## Homo sapiens SMAD2, Mothers against decapentaplegic homolog 2 [Q15796] (entries 1 to 228 of 456)

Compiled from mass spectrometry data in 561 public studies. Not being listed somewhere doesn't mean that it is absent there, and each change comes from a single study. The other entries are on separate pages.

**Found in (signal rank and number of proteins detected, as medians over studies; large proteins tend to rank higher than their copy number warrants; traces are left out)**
- 451Lu cells: #76 of 4000 (1 study)
- myotubes: #130 of 4800 (1 study)
- AMO-1 cells: #590 of 5300 (1 study)
- NCI-H660 cells: #990 of 9500 (1 study)
- aortic smooth muscle cells: #1100 of 5300 (1 study)
- H441 cells: #1400 of 7700 (2 studies, 900 to 1800)
- iPSC-derived neurons: #1300 of 6600 (5 studies, 990 to 2800)
- HD-MB03 cells: #1100 of 4300 (2 studies, 490 to 1700)
- A549-ACE2 cells (Homo sapiens with Severe acute respiratory syndrome-related coronavirus): #1300 of 5700 (1 study)
- CD8+ CAR-T cells: #1500 of 6400 (1 study)
- exocrine pancreas: #1600 of 6700 (1 study)
- cardiac microtissue: #1200 of 3300 (1 study)
- OPM-2 cells: #1800 of 8100 (1 study)
- BLM cells: #1800 of 7700 (1 study)
- NCI-H1975 cells: #1900 of 7900 (1 study)
- A549 cells (Homo sapiens with Influenza B virus): #1600 of 5300 (1 study)
- SK-OV-3 cells: #1400 of 4400 (2 studies, 370 to 2500)
- LGG275 astrocytoma cells: #1600 of 5300 (1 study)
- glioma stem cells: #1800 of 7000 (3 studies, 1200 to 4600)
- pluripotent stem cells: #1700 of 5600 (1 study)
- KBM-7 cells: #2000 of 7500 (1 study)
- Merkel cell carcinoma xenograft tumor (Homo sapiens with Mus musculus): #2300 of 11000 (1 study)
- platelets: #1300 of 3500 (5 studies, 850 to 1500)
- MUTZ-3 cells: #1500 of 4200 (1 study)
- kidney organoids: #1400 of 3800 (2 studies, 1100 to 1800)
- pancreatic islets: #1900 of 6900 (1 study)
- LP-1 cells: #2100 of 8100 (1 study)
- blood: #1400 of 3400 (1 study)
- JeKo-1 cells: #1800 of 5500 (1 study)
- Jurkat cells: #2000 of 6500 (15 studies, middle half 1500 to 2400)
- LX-2 cells: #2100 of 7300 (2 studies, 1400 to 2800)
- liver sinusoidal endothelial cells: #2100 of 6800 (1 study)
- A549-hACE2 cells: #2000 of 6700 (1 study)
- A549-hACE2 cells (Homo sapiens with Severe acute respiratory syndrome coronavirus 2): #2100 of 6700 (1 study)
- craniopharyngioma: #1500 of 3600 (1 study)
- TEX cells: #2100 of 6800 (1 study)
- iPSC-derived podocytes: #1500 of 3400 (1 study)
- A549 cells (Homo sapiens with Severe acute respiratory syndrome coronavirus 2): #1600 of 3600 (3 studies, 960 to 1700)
- mesenchymal stem cells: #2300 of 7500 (1 study)
- ventricular zone: #1300 of 2600 (1 study)
- prostate cancer cells: #2600 of 9600 (1 study)
- A549 cells (Homo sapiens with Simian adenovirus Y25 with Severe acute respiratory syndrome coronavirus 2): #2200 of 6400 (1 study)
- RKO cells: #2100 of 5900 (5 studies, 620 to 3900)
- LNCaP cells: #2200 of 6400 (4 studies, 1800 to 3700)
- SK-MEL-147 cells: #2500 of 8000 (1 study)
- adrenal gland: #2300 of 6900 (2 studies, 1900 to 2700)
- RCC4 cells: #2200 of 6300 (1 study)
- tonsil: #2000 of 5000 (1 study)
- GAMG cells: #2300 of 7000 (2 studies, 640 to 4000)
- HMC3 cells: #2500 of 8200 (1 study)
- trophectoderm-like cells: #2600 of 8600 (1 study)
- iPSC-derived cardiac cells: #2300 of 6800 (1 study)
- UM-UC-3 cells: #2000 of 5200 (1 study)
- T-ALL cells: #2500 of 7500 (1 study)
- neutrophils: #2000 of 5000 (1 study)
- brain organoids (Homo sapiens with Oropouche virus): #2100 of 5200 (1 study)
- dental pulp stem cells: #1900 of 4400 (1 study)
- retinal pigment epithelium: #2500 of 7100 (1 study)
- iPSC-derived cardiomyocyte differentiation culture: #1900 of 4400 (1 study)
- HAP1 cells: #2500 of 7200 (8 studies, middle half 1900 to 3100)
- CHME3 cells: #1800 of 3800 (1 study)
- MV4-11 cells: #2500 of 7000 (4 studies, 1300 to 3500)
- colon: #2300 of 5600 (2 studies, 760 to 3800)
- 22Rv1 cells: #2400 of 6300 (2 studies, 1600 to 3200)
- dermal fibroblasts: #2200 of 5200 (2 studies, 1900 to 2500)
- cardiac organoids: #2200 of 5200 (2 studies)
- epithelial cells: #1600 of 2900 (1 study)
- colorectal tumor: #2400 of 6100 (3 studies, 2000 to 3100)
- thoracic aorta: #2500 of 6800 (1 study)
- HEK293 cells: #2600 of 7000 (25 studies, middle half 2200 to 3400)
- SKOV3-IP1 cells: #2500 of 6300 (1 study)
- iPSC-derived astrocytes (Homo sapiens with JC polyomavirus): #2700 of 7600 (1 study)
- neural stem cells: #2900 of 8400 (2 studies, 2300 to 3400)
- SNU-387 cells: #2500 of 6300 (2 studies, 1700 to 3300)
- melanoma cells: #2500 of 6100 (2 studies, 1500 to 3400)
- frontal lobe: #1700 of 2900 (1 study)
- IMR-90 cells: #2700 of 7500 (1 study)
- fibroblasts: #2600 of 7000 (4 studies, 1100 to 3400)
- skin: #2200 of 4700 (5 studies, 1600 to 3300)
- NCI-H2030 cells: #2400 of 5600 (2 studies, 2300 to 2500)
- hepatic stellate cells: #2500 of 6400 (1 study)
- MFM223 and MDA-MB-231 cells: #2700 of 6900 (1 study)
- chronic lymphocytic leukemia cells: #2000 of 4000 (2 studies, 2000 to 2100)
- monocyte-derived macrophages: #2400 of 5800 (3 studies, 1500 to 3300)
- cerebral organoids: #2700 of 7200 (4 studies, 1100 to 3200)
- colon cancer cells: #2500 of 6100 (1 study)
- AC16 cells: #2600 of 6500 (2 studies, 1700 to 3400)
- stem cell-derived cardiomyocyte aggregates: #2000 of 4000 (1 study)
- medulloblastoma tumor: #2900 of 8300 (1 study)
- CD34+ hematopoietic stem/progenitor cells: #2700 of 7000 (1 study)
- NALM-6 cells: #2900 of 8100 (1 study)
- SH-SY5Y cells: #2800 of 7500 (10 studies, middle half 1800 to 3200)
- induced pluripotent stem cells: #2900 of 7800 (12 studies, middle half 2400 to 4000)
- fibroblasts (Homo sapiens with human cytomegalovirus): #2700 of 6600 (1 study)
- A375R cells: #2500 of 5600 (1 study)
- Flp-In 293 cells: #2900 of 7700 (1 study)
- A2780 cells: #2900 of 7600 (2 studies, 2700 to 3000)
- HEK293 Flp-In cells: #3000 of 8400 (1 study)
- CHLA-266 cells: #1700 of 2700 (1 study)
- RPTEC/TERT1 cells: #1900 of 3300 (2 studies, 1600 to 2200)
- HepG2 cells: #2900 of 7700 (11 studies, middle half 2700 to 4000)
- PC-3 cells: #2800 of 6900 (7 studies, 1600 to 5100)
- thyroid gland: #2200 of 4100 (2 studies, 1700 to 2600)
- memory T cells: #2500 of 5500 (1 study)
- organotypic epidermis: #2800 of 6700 (1 study)
- SK-MEL-28 cells: #3500 of 11000 (1 study)
- A375 cells: #2600 of 6100 (9 studies, middle half 2500 to 3900)
- embryoid bodies: #2900 of 7200 (1 study)
- ovarian tumor: #3100 of 8100 (2 studies, 2500 to 3600)
- A431 cells: #3000 of 8000 (2 studies, 2200 to 3900)
- pancreatic duct-like organoids: #2400 of 5200 (2 studies, 2000 to 2900)
- N/TERT keratinocytes: #2300 of 4700 (1 study)
- K562 cells: #2800 of 7000 (15 studies, middle half 2300 to 3700)
- COR-L24 cells: #3100 of 8500 (1 study)
- MEG-01 cells: #2900 of 7300 (2 studies, 2700 to 3100)
- T cells: #2200 of 4000 (3 studies, 2000 to 2900)
- HT-29 cells: #3100 of 8300 (4 studies, 150 to 4100)
- ovarian clear cell carcinoma cells: #2700 of 6100 (1 study)
- MCF-7 cells: #2900 of 7200 (11 studies, middle half 2000 to 4200)
- MOLT-4 cells: #2600 of 5600 (2 studies, 1900 to 3200)
- esophagus: #2700 of 5900 (2 studies, 2400 to 3000)
- lymphoma cell lines: #3300 of 9100 (1 study)
- renal proximal tubular epithelial cells: #3000 of 7500 (1 study)
- bronchial epithelial cells (Homo sapiens with Severe acute respiratory syndrome coronavirus 2): #2600 of 5400 (1 study)
- renal proximal tubular epithelial cells (Homo sapiens with BK polyomavirus): #3000 of 7500 (1 study)
- naive T cells: #2600 of 5400 (1 study)
- lung adenocarcinoma cells: #3000 of 7100 (2 studies, 2900 to 3100)
- placental villi (Homo sapiens with Zika virus): #2000 of 3200 (1 study)
- left ventricle: #2800 of 6200 (3 studies, 2700 to 2900)
- liver metastasis: #3000 of 7000 (1 study)
- bronchial epithelial cells: #2600 of 5500 (1 study)
- germinal vesicle oocytes: #2800 of 6000 (1 study)
- differentiated neural progenitor cells: #2700 of 5900 (1 study)
- HFFF-TERT fibroblasts (Homo sapiens with human cytomegalovirus): #3100 of 7300 (1 study)
- ARPE-19 cells: #2900 of 6600 (2 studies, 2100 to 3800)
- teratoma: #2100 of 3400 (1 study)
- brain microvascular endothelial cells: #2900 of 6500 (2 studies, 2300 to 3600)
- urothelial cells (Homo sapiens with BK polyomavirus): #3200 of 7500 (1 study)
- Ramos cells: #3000 of 6600 (3 studies, 1500 to 3300)
- anterior lens capsule: #2700 of 5500 (1 study)
- HEK293T cells: #3100 of 7200 (16 studies, middle half 2200 to 4100)
- PSN1 cells: #3500 of 8900 (1 study)
- bronchoalveolar lavage fluid: #2500 of 4600 (1 study)
- T-REx-293 cells: #3500 of 8900 (1 study)
- MD55A3 cells: #3200 of 7700 (1 study)
- urothelial cells: #3200 of 7500 (1 study)
- MDA-MB-415 cells: #2400 of 4000 (1 study)
- Panc-1 cells: #3100 of 7200 (4 studies, 940 to 5100)
- H9 embryonic stem cells: #2500 of 4600 (1 study)
- bronchial epithelial cells (Homo sapiens with Severe acute respiratory syndrome-related coronavirus): #2700 of 5400 (1 study)
- SaOS-2 cells: #2700 of 5400 (2 studies, 2300 to 3200)
- peripheral blood leukemia cells: #2800 of 5700 (2 studies, 2600 to 3000)
- BT-549 cells: #3100 of 7000 (3 studies, 1600 to 4700)
- A549 cells: #3000 of 6500 (23 studies, middle half 1700 to 3800)
- skin fibroblasts: #3200 of 7300 (2 studies, 3000 to 3400)
- MEL202 R625G-DEG cells: #3300 of 7900 (1 study)
- luminal progenitor cells: #2900 of 5800 (1 study)
- cortical organoids: #2600 of 4900 (3 studies, 480 to 3000)
- Ishikawa cells: #3100 of 6800 (1 study)
- skin organoid epidermis: #3200 of 7100 (1 study)
- gingival fibroblasts (Homo sapiens with Human alphaherpesvirus 1): #2700 of 5200 (1 study)
- pancreatic stellate cells: #2400 of 4200 (1 study)
- CD8+ T cells: #2000 of 2900 (1 study)
- OVCAR-3 cells: #3500 of 8700 (2 studies)
- MM.1S cells: #2800 of 5600 (6 studies, 560 to 3100)
- iPSC-derived midbrain progenitor cells: #3100 of 6700 (1 study)
- medulloblastoma: #3300 of 7700 (2 studies, 2900 to 3800)
- iPSC-derived myoblasts: #2900 of 5700 (1 study)
- placental villi: #2200 of 3200 (1 study)
- endothelial cells: #2500 of 4300 (1 study)
- SU.86.86 cells: #3400 of 7900 (1 study)
- activated CD4+ T cells: #2200 of 3400 (1 study)
- monocyte-derived mature dendritic cells: #2400 of 3800 (1 study)
- LM3 cells: #2800 of 5300 (1 study)
- DLD-1 cells: #3400 of 7800 (4 studies, 800 to 3900)
- SEM cells: #3500 of 8100 (1 study)
- 2-cell embryo: #3000 of 6100 (1 study)
- HaCaT cells: #3500 of 8400 (3 studies, 3200 to 3800)
- SK-N-BE(2) cells: #3200 of 6600 (2 studies, 2500 to 3800)
- blood neutrophils: #2500 of 4100 (5 studies, 1900 to 3300)
- Huh7 cells: #3400 of 7700 (4 studies, 2700 to 6400)
- tear fluid: #2200 of 3200 (2 studies, 2100 to 2300)
- spleen: #2200 of 3200 (1 study)
- BT-20 cells: #3000 of 6000 (2 studies, 2100 to 4000)
- SW1463 cells: #3600 of 8600 (1 study)
- fibroblasts (Homo sapiens with Murine respirovirus): #3400 of 7300 (1 study)
- cancer cell lines: #3400 of 7300 (1 study)
- U1 cells (Homo sapiens with Human immunodeficiency virus 1): #3200 of 6400 (1 study)
- umbilical vein endothelial cells: #3000 of 5600 (2 studies, 2400 to 3600)
- peripheral blood mononuclear cells: #3200 of 6300 (3 studies, 1800 to 3400)
- HCT-15 cells: #3100 of 5900 (2 studies, 2200 to 4000)
- H460 cells: #3300 of 6500 (1 study)
- TT cells: #3600 of 8100 (1 study)
- breast tumor: #2600 of 4100 (1 study)
- embryonic stem cells: #3700 of 8100 (4 studies, 2100 to 4700)
- kidney: #2700 of 4500 (1 study)
- neural progenitor cells: #3500 of 7300 (3 studies, 2600 to 4100)
- microglia: #3500 of 7200 (1 study)
- SK-BR-3 cells: #3100 of 5700 (2 studies, 2500 to 3800)
- RD cells: #3600 of 7700 (2 studies, 2700 to 4600)
- white matter: #3400 of 6900 (1 study)
- colon mucosa: #2700 of 4200 (1 study)
- jejunal mucosa: #3300 of 6400 (1 study)
- SK-MEL-239 cells: #2900 of 4700 (1 study)
- A673 cells: #3300 of 6300 (1 study)
- bone marrow plasma cells: #2600 of 3900 (1 study)
- iPSC-derived neural cells: #3800 of 8300 (1 study)
- SK-MEL-2 cells: #3400 of 6600 (1 study)
- THP-1 cells: #3300 of 6100 (9 studies, middle half 2800 to 3700)
- RC-K8 cells: #3700 of 7800 (1 study)
- ovarian carcinoma: #2800 of 4400 (1 study)
- foreskin fibroblasts: #3600 of 7200 (1 study)
- 143B cells: #2800 of 4500 (1 study)
- induced hepatocytes: #3200 of 5900 (1 study)
- fibroblasts (Homo sapiens with Human betaherpesvirus 5): #3500 of 6900 (1 study)
- Burkitt lymphoma tumor: #3000 of 4900 (1 study)
- temporal artery: #2800 of 4200 (1 study)
- MNT-1 cells: #3200 of 5800 (2 studies, 2100 to 4400)
- BT-474 cells: #3300 of 6100 (3 studies, 1300 to 4000)
- U937 cells: #3500 of 6800 (2 studies, 2800 to 4300)
- LS180 cells: #4500 of 11000 (1 study)
- A549-ACE2 cells: #3300 of 5700 (3 studies, 1300 to 4200)
- iPSC-derived cardiomyocytes: #3400 of 6200 (5 studies, 1100 to 4300)
- jejunal enteroids: #3500 of 6700 (1 study)
- colon organoids: #3700 of 7500 (1 study)
- iPSC-derived microglia: #3600 of 6700 (2 studies, 3500 to 3600)
- jejunal enterocytes: #3400 of 6200 (1 study)
- KM12 cells: #3600 of 6700 (1 study)